Protein composition of wild-type mouse heart mitochondria (1 to 187 of 3003)

Mitochondria were isolated from the hearts of adult wild-type mice, which served as controls in a study of the Chchd10 S55L knock-in cardiomyopathy model. CHCHD10 is a small protein of the mitochondrial intermembrane space, and its mutation causes mitochondrial disease with heart and nerve involvement. The isolated mitochondria were digested and measured by label-free data-independent mass spectrometry.

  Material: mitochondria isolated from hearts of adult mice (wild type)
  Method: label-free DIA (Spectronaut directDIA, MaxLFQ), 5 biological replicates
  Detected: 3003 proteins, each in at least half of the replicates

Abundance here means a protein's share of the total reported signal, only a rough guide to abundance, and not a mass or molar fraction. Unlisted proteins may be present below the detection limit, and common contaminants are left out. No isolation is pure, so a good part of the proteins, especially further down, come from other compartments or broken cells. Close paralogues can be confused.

Rank,Gene,Protein,Amount (%),Usual location
1,Atp5f1a,"ATP synthase F(1) complex subunit alpha, mitochondrial",6.4,mitochondrion and cell membrane
2,Atp5f1b,"ATP synthase F(1) complex catalytic subunit beta, mitochondrial",4.1,mitochondrion
3,Aco2,"Aconitate hydratase, mitochondrial",3.8,mitochondrion
4,Idh2,"Isocitrate dehydrogenase [NADP], mitochondrial",2.8,mitochondrion
5,Ckmt2,"Creatine kinase S-type, mitochondrial",2.5,mitochondrion
6,Slc25a3,Solute carrier family 25 member 3,2.4,mitochondrion
7,Mdh2,"Malate dehydrogenase, mitochondrial",2.4,mitochondrion
8,Acadl,"Long-chain specific acyl-CoA dehydrogenase, mitochondrial",2.4,mitochondrion
9,Acaa2,"3-ketoacyl-CoA thiolase, mitochondrial",2.3,mitochondrion
10,Etfb,Electron transfer flavoprotein subunit beta,2.2,mitochondrion
11,Hadha,"Trifunctional enzyme subunit alpha, mitochondrial",1.9,mitochondrion
12,Hadhb,"Trifunctional enzyme subunit beta, mitochondrial",1.8,mitochondrion and endoplasmic reticulum
13,Cox4i1,"Cytochrome c oxidase subunit 4 isoform 1, mitochondrial",1.7,mitochondrion
14,Acadm,"Medium-chain specific acyl-CoA dehydrogenase, mitochondrial",1.6,mitochondrion
15,Atp5mf,"ATP synthase F(0) complex subunit f, mitochondrial",1.5,mitochondrion
16,Ivd,"Isovaleryl-CoA dehydrogenase, mitochondrial",1.5,mitochondrion
17,Etfdh,"Electron transfer flavoprotein-ubiquinone oxidoreductase, mitochondrial",1.5,mitochondrion
18,Decr1,"2,4-dienoyl-CoA reductase [(3E)-enoyl-CoA-producing], mitochondrial",1.3,mitochondrion
19,Slc25a4,ADP/ATP translocase 1,1.3,mitochondrion and membrane
20,Acadvl,"Very long-chain specific acyl-CoA dehydrogenase, mitochondrial",1.2,mitochondrion
21,Cs,"Citrate synthase, mitochondrial",1.2,mitochondrion
22,Cox5b,"Cytochrome c oxidase subunit 5B, mitochondrial",1.2,mitochondrion
23,Nnt,"NAD(P) transhydrogenase, mitochondrial",1.2,mitochondrion
24,Cycs,"Cytochrome c, somatic",1.2,mitochondrion
25,Acat1,"Acetyl-CoA acetyltransferase, mitochondrial",1.1,mitochondrion
26,Ndufs3,"NADH dehydrogenase [ubiquinone] iron-sulfur protein 3, mitochondrial",1.1,mitochondrion
27,Ndufs1,"NADH-ubiquinone oxidoreductase 75 kDa subunit, mitochondrial",1.1,mitochondrion
28,Slc25a5,ADP/ATP translocase 2,0.9,mitochondrion and membrane
29,Hspa9,"Stress-70 protein, mitochondrial",0.89,mitochondrion and nucleus
30,Atp5po,"ATP synthase peripheral stalk subunit OSCP, mitochondrial",0.86,mitochondrion
31,Vdac1,Non-selective voltage-gated ion channel VDAC1,0.74,mitochondrion and cell membrane
32,Ndufa10,"NADH dehydrogenase [ubiquinone] 1 alpha subcomplex subunit 10, mitochondrial",0.7,mitochondrion
33,Atp5pd,"ATP synthase peripheral stalk subunit d, mitochondrial",0.67,mitochondrion
34,Prdx3,"Thioredoxin-dependent peroxide reductase, mitochondrial",0.65,mitochondrion and cytoplasm
35,Pdha1,"Pyruvate dehydrogenase E1 component subunit alpha, somatic form, mitochondrial",0.65,mitochondrion
36,Sdhb,"Succinate dehydrogenase [ubiquinone] iron-sulfur subunit, mitochondrial",0.63,mitochondrion
37,Ndufs4,"NADH dehydrogenase [ubiquinone] iron-sulfur protein 4, mitochondrial",0.59,mitochondrion
38,Immt,MICOS complex subunit Mic60,0.59,mitochondrion
39,Idh3a,"Isocitrate dehydrogenase [NAD] subunit alpha, mitochondrial",0.57,mitochondrion
40,Acads,"Short-chain specific acyl-CoA dehydrogenase, mitochondrial",0.55,mitochondrion
41,Ndufs2,"NADH dehydrogenase [ubiquinone] iron-sulfur protein 2, mitochondrial",0.52,mitochondrion
42,Acsl1,Long-chain-fatty-acid--CoA ligase 1,0.49,mitochondrion and peroxisome
43,Actc1/Acta1,"Actin, alpha cardiac muscle 1",0.48,cytoplasm and cytoskeleton
44,Got2,"Aspartate aminotransferase, mitochondrial",0.48,mitochondrion and cell membrane
45,Ndufa13,NADH dehydrogenase [ubiquinone] 1 alpha subcomplex subunit 13,0.48,mitochondrion and nucleus
46,Acad12,"Acyl-Coenzyme A dehydrogenase family, member 12",0.46,
47,Myh6,Myosin-6,0.43,cytoplasm and myofibril
48,Hsd17b10,3-hydroxyacyl-CoA dehydrogenase type-2,0.43,mitochondrion
49,Slc25a11,Mitochondrial 2-oxoglutarate/malate carrier protein,0.42,mitochondrion
50,Myh7,Myosin-7,0.41,cytoplasm and myofibril
51,Ndufv1,"NADH dehydrogenase [ubiquinone] flavoprotein 1, mitochondrial",0.4,mitochondrion
52,Ndufb10,NADH dehydrogenase [ubiquinone] 1 beta subcomplex subunit 10,0.4,mitochondrion
53,Phb1,Prohibitin 1,0.4,mitochondrion and nucleus
54,Cpt2,"Carnitine O-palmitoyltransferase 2, mitochondrial",0.4,mitochondrion
55,Slc25a13,"Electrogenic aspartate/glutamate antiporter SLC25A13, mitochondrial",0.39,mitochondrion
56,Ndufv2,"NADH dehydrogenase [ubiquinone] flavoprotein 2, mitochondrial",0.38,mitochondrion
57,Eci1,"Enoyl-CoA delta isomerase 1, mitochondrial",0.38,mitochondrion
58,Vdac2,Non-selective voltage-gated ion channel VDAC2,0.37,mitochondrion and membrane
59,Myh4,Myosin-4,0.37,cytoplasm and myofibril
60,Hsdl2,Hydroxysteroid dehydrogenase-like protein 2,0.36,peroxisome and mitochondrion
61,Dlst,"Dihydrolipoyllysine-residue succinyltransferase component of 2-oxoglutarate dehydrogenase complex, mitochondrial",0.34,mitochondrion and nucleus
62,Mdh1,"Malate dehydrogenase, cytoplasmic",0.34,cytoplasm and cytosol
63,Tufm,"Elongation factor Tu, mitochondrial",0.34,mitochondrion
64,Phb2,Prohibitin-2,0.33,mitochondrion and cytoplasm
65,Sod2,"Superoxide dismutase [Mn], mitochondrial",0.33,mitochondrion
66,Aldh6a1,"Methylmalonate-semialdehyde/malonate-semialdehyde dehydrogenase [acylating], mitochondrial",0.32,mitochondrion
67,Hspd1,"60 kDa heat shock protein, mitochondrial",0.32,mitochondrion
68,Dld,"Dihydrolipoyl dehydrogenase, mitochondrial",0.31,mitochondrion and nucleus
69,Acot2,"Acyl-coenzyme A thioesterase 2, mitochondrial",0.31,mitochondrion
70,Ndufs7,"NADH dehydrogenase [ubiquinone] iron-sulfur protein 7, mitochondrial",0.31,mitochondrion
71,Vdac3,Non-selective voltage-gated ion channel VDAC3,0.31,mitochondrion and membrane
72,Sdha,"Succinate dehydrogenase [ubiquinone] flavoprotein subunit, mitochondrial",0.3,mitochondrion
73,Echs1,"Enoyl-CoA hydratase, mitochondrial",0.3,mitochondrion
74,Ogdh,2-oxoglutarate dehydrogenase complex component E1,0.29,mitochondrion and nucleus
75,Etfa,"Electron transfer flavoprotein subunit alpha, mitochondrial",0.28,mitochondrion
76,Ndufa12,NADH dehydrogenase [ubiquinone] 1 alpha subcomplex subunit 12,0.27,mitochondrion
77,Pdhb,"Pyruvate dehydrogenase E1 component subunit beta, mitochondrial",0.26,mitochondrion
78,Ndufa4,Cytochrome c oxidase subunit NDUFA4,0.26,mitochondrion
79,Uqcrb,Cytochrome b-c1 complex subunit 7,0.25,mitochondrion
80,Ndufa11,NADH dehydrogenase [ubiquinone] 1 alpha subcomplex subunit 11,0.25,mitochondrion
81,Coq9,"Ubiquinone biosynthesis protein COQ9, mitochondrial",0.24,mitochondrion
82,Fh,"Fumarate hydratase, mitochondrial",0.24,mitochondrion and cytoplasm
83,Auh,"Methylglutaconyl-CoA hydratase, mitochondrial",0.24,mitochondrion
84,Apool,MICOS complex subunit Mic27,0.24,mitochondrion
85,Cpt1b,"Carnitine O-palmitoyltransferase 1, muscle isoform",0.24,mitochondrion
86,Bcat2,"Branched-chain-amino-acid aminotransferase, mitochondrial",0.24,mitochondrion
87,Sucla2,"Succinate--CoA ligase [ADP-forming] subunit beta, mitochondrial",0.24,mitochondrion
88,Hbb-b1,Hemoglobin subunit beta-1,0.23,
89,Aifm1,"Apoptosis-inducing factor 1, mitochondrial",0.23,mitochondrion and cytoplasm
90,Uqcrc2,"Cytochrome b-c1 complex subunit 2, mitochondrial",0.23,mitochondrion
91,Chchd3,MICOS complex subunit Mic19,0.23,mitochondrion and cytoplasm
92,Slc25a12,"Electrogenic aspartate/glutamate antiporter SLC25A12, mitochondrial",0.21,mitochondrion
93,Cyc1,"Cytochrome c1, heme protein, mitochondrial",0.21,mitochondrion
94,Aldh2,"Aldehyde dehydrogenase, mitochondrial",0.21,mitochondrion
95,Hbb-bs,Beta-globin,0.21,
96,Clybl,"Citramalyl-CoA lyase, mitochondrial",0.2,mitochondrion
97,Crat,Carnitine O-acetyltransferase,0.19,endoplasmic reticulum and peroxisome
98,Dbt,"Lipoamide acyltransferase component of branched-chain alpha-keto acid dehydrogenase complex, mitochondrial",0.19,mitochondrion
99,Hadh,"Hydroxyacyl-coenzyme A dehydrogenase, mitochondrial",0.18,mitochondrion and nucleus
100,Myl3,Myosin light chain 3,0.18,
101,Tpm2,Tropomyosin beta chain,0.18,cytoplasm and cytoskeleton
102,Apoo,MICOS complex subunit Mic26,0.18,mitochondrion and endoplasmic reticulum
103,Vwa8,von Willebrand factor A domain-containing protein 8,0.18,mitochondrion
104,Atp5pb,"ATP synthase peripheral stalk subunit b, mitochondrial",0.17,mitochondrion
105,Lrpprc,"Leucine-rich PPR motif-containing protein, mitochondrial",0.17,mitochondrion and nucleus
106,Ndufa7,NADH dehydrogenase [ubiquinone] 1 alpha subcomplex subunit 7,0.17,mitochondrion
107,Oxct1,"Succinyl-CoA:3-ketoacid coenzyme A transferase 1, mitochondrial",0.17,mitochondrion
108,Tpm1,Tropomyosin alpha-1 chain,0.17,cytoplasm and cytoskeleton
109,Ppa2,"Inorganic pyrophosphatase 2, mitochondrial",0.16,mitochondrion
110,Mccc2,"Methylcrotonoyl-CoA carboxylase beta chain, mitochondrial",0.16,mitochondrion
111,Gatd3,"Glutamine amidotransferase-like class 1 domain-containing protein 3, mitochondrial",0.16,mitochondrion
112,Prdx5,"Peroxiredoxin-5, mitochondrial",0.16,mitochondrion and cytoplasm
113,Gapdh,Glyceraldehyde-3-phosphate dehydrogenase,0.16,cytoplasm and cytosol
114,Atp5f1c,"ATP synthase F(1) complex subunit gamma, mitochondrial",0.16,mitochondrion
115,Hsd17b8,(3R)-3-hydroxyacyl-CoA dehydrogenase,0.15,mitochondrion
116,Pdhx,"Pyruvate dehydrogenase protein X component, mitochondrial",0.15,mitochondrion
117,Mtco1,Cytochrome c oxidase subunit 1,0.15,mitochondrion
118,Samm50,Sorting and assembly machinery component 50 homolog,0.15,mitochondrion and cytoplasm
119,Atp5mg,"ATP synthase F(0) complex subunit g, mitochondrial",0.14,mitochondrion
120,Aldh4a1,"Delta-1-pyrroline-5-carboxylate dehydrogenase, mitochondrial",0.14,mitochondrion
121,Uqcrc1,"Cytochrome b-c1 complex subunit 1, mitochondrial",0.14,mitochondrion
122,Coq10a,Coenzyme Q10A,0.14,
123,Pccb,"Propionyl-CoA carboxylase beta chain, mitochondrial",0.13,mitochondrion
124,Acss1,"Acetyl-coenzyme A synthetase 2-like, mitochondrial",0.13,mitochondrion
125,Mtfp1,Mitochondrial fission process protein 1,0.13,mitochondrion
126,Ndufa5,NADH dehydrogenase [ubiquinone] 1 alpha subcomplex subunit 5,0.13,mitochondrion
127,Ndufb4,NADH dehydrogenase [ubiquinone] 1 beta subcomplex subunit 4,0.13,mitochondrion
128,Hibch,"3-hydroxyisobutyryl-CoA hydrolase, mitochondrial",0.13,mitochondrion
129,Lonp1,"Lon protease homolog, mitochondrial",0.13,mitochondrion
130,Atp2a2,Sarcoplasmic/endoplasmic reticulum calcium ATPase 2,0.13,endoplasmic reticulum and sarcoplasmic reticulum membrane
131,Bckdhb,"2-oxoisovalerate dehydrogenase subunit beta, mitochondrial",0.12,mitochondrion
132,Ckm,Creatine kinase M-type,0.12,cytoplasm
133,Ndufb7,NADH dehydrogenase [ubiquinone] 1 beta subcomplex subunit 7,0.12,mitochondrion
134,Ndufb8,"NADH dehydrogenase [ubiquinone] 1 beta subcomplex subunit 8, mitochondrial",0.11,mitochondrion
135,Actn2,Alpha-actinin-2,0.11,cytoplasm and myofibril
136,Ogdhl,Oxoglutarate dehydrogenase (succinyl-transferring),0.11,
137,Afg3l2,Mitochondrial inner membrane m-AAA protease component AFG3L2,0.099,mitochondrion
138,Dhrs4,Dehydrogenase/reductase SDR family member 4,0.099,peroxisome
139,Acad9,"Complex I assembly factor ACAD9, mitochondrial",0.096,mitochondrion
140,Opa1,"Dynamin-like GTPase OPA1, mitochondrial",0.096,mitochondrion
141,Tmem65,Transmembrane protein 65,0.094,cell membrane and mitochondrion
142,Atp5mk,"ATP synthase F(0) complex subunit k, mitochondrial",0.093,mitochondrion
143,Opa3,Optic atrophy 3 protein homolog,0.091,mitochondrion
144,Mtco2,Cytochrome c oxidase subunit 2,0.091,mitochondrion
145,Eci2,Enoyl-CoA delta isomerase 2,0.09,mitochondrion and peroxisome
146,Cisd1,CDGSH iron-sulfur domain-containing protein 1,0.089,mitochondrion
147,Glud1,"Glutamate dehydrogenase 1, mitochondrial",0.088,mitochondrion and endoplasmic reticulum
148,Coq8a,"Atypical kinase COQ8A, mitochondrial",0.086,mitochondrion
149,Atp5mj,"ATP synthase F(0) complex subunit j, mitochondrial",0.086,mitochondrion
150,Dlat,"Dihydrolipoyllysine-residue acetyltransferase component of pyruvate dehydrogenase complex, mitochondrial",0.085,mitochondrion
151,Cox20,"Cytochrome c oxidase assembly protein COX20, mitochondrial",0.085,mitochondrion
152,Hibadh,"3-hydroxyisobutyrate dehydrogenase, mitochondrial",0.083,mitochondrion
153,Myl2,"Myosin regulatory light chain 2, ventricular/cardiac muscle isoform",0.083,cytoplasm and myofibril
154,Mmut,"Methylmalonyl-CoA mutase, mitochondrial",0.082,mitochondrion and cytoplasm
155,Ak3,"GTP:AMP phosphotransferase AK3, mitochondrial",0.082,mitochondrion
156,Mybpc3,"Myosin-binding protein C, cardiac-type",0.08,
157,Aldoa,Fructose-bisphosphate aldolase A,0.08,cytoplasm and myofibril
158,Mt-Cyb,Cytochrome b,0.079,mitochondrion
159,Macrod1,ADP-ribose glycohydrolase MACROD1,0.076,nucleus
160,Atp1a1,Sodium/potassium-transporting ATPase subunit alpha-1,0.073,cell membrane and basolateral cell membrane
161,Mccc1,"Methylcrotonoyl-CoA carboxylase subunit alpha, mitochondrial",0.073,mitochondrion
162,Idh3b,Isocitrate dehydrogenase,0.072,
163,Suclg2,"Succinate--CoA ligase [GDP-forming] subunit beta, mitochondrial",0.071,mitochondrion
164,Abcb8,Mitochondrial potassium channel ATP-binding subunit,0.07,mitochondrion
165,Suclg1,"Succinate--CoA ligase [ADP/GDP-forming] subunit alpha, mitochondrial",0.067,mitochondrion
166,Gstk1,Glutathione S-transferase kappa 1,0.066,mitochondrion
167,Dnaja3,"DnaJ homolog subfamily A member 3, mitochondrial",0.066,mitochondrion and cytoplasm
168,Mtx2,Metaxin-2,0.066,mitochondrion
169,Coq6,"Ubiquinone biosynthesis monooxygenase COQ6, mitochondrial",0.066,mitochondrion and Golgi
170,Eno3,Beta-enolase,0.065,cytoplasm
171,Pcca,"Propionyl-CoA carboxylase alpha chain, mitochondrial",0.065,mitochondrion
172,Myh13,"Myosin, heavy polypeptide 13, skeletal muscle",0.065,
173,Acadsb,"Short/branched chain specific acyl-CoA dehydrogenase, mitochondrial",0.062,mitochondrion
174,Hk1,Hexokinase-1,0.061,mitochondrion and cytoplasm
175,Kyat3,Kynurenine--oxoglutarate transaminase 3,0.061,
176,Coq5,"2-methoxy-6-polyprenyl-1,4-benzoquinol methylase, mitochondrial",0.061,mitochondrion
177,Maob,Amine oxidase [flavin-containing] B,0.06,mitochondrion
178,Ndufaf3,NADH dehydrogenase [ubiquinone] 1 alpha subcomplex assembly factor 3,0.059,nucleus and mitochondrion
179,Pdk1,"[Pyruvate dehydrogenase (acetyl-transferring)] kinase isozyme 1, mitochondrial",0.058,mitochondrion
180,Sqor,"Sulfide:quinone oxidoreductase, mitochondrial",0.055,mitochondrion
181,Ndufb3,NADH dehydrogenase [ubiquinone] 1 beta subcomplex subunit 3,0.054,mitochondrion
182,Ndufa8,NADH dehydrogenase [ubiquinone] 1 alpha subcomplex subunit 8,0.054,mitochondrion
183,Dglucy,"D-glutamate cyclase, mitochondrial",0.053,mitochondrion
184,Trap1,"Heat shock protein 75 kDa, mitochondrial",0.051,mitochondrion
185,Bdh1,"D-beta-hydroxybutyrate dehydrogenase, mitochondrial",0.05,mitochondrion
186,Fundc2,FUN14 domain-containing protein 2,0.05,mitochondrion and nucleus
187,Pdk2,"[Pyruvate dehydrogenase (acetyl-transferring)] kinase isozyme 2, mitochondrial",0.05,mitochondrion

The most abundant proteins are ATP synthase subunits, the citric acid cycle enzymes aconitase and malate dehydrogenase, the NADP-dependent isocitrate dehydrogenase Idh2, and a large set of fatty acid β-oxidation enzymes (Acadl, Acaa2, Hadha, Hadhb, Acadvl). This fits the heart's reliance on fat oxidation for energy. The cardiac mitochondrial creatine kinase Ckmt2 ranks high, and cytochrome c is readily detected. Cardiac actin and the myosins Myh6 and Myh7 show that the preparation carries some sarcomeric material from the surrounding muscle.